## Neurospora crassa NCU00232, ribonuclease Z

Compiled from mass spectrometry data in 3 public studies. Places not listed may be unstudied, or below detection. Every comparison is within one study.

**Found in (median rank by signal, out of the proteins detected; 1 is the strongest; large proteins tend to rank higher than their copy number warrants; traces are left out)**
conidia; rank 1300 of 3600 (1 study)
mycelium; rank 1600 of 3600 (1 study)
cultured cells; rank 1700 of 3200 (2 studies, 1200 to 2200)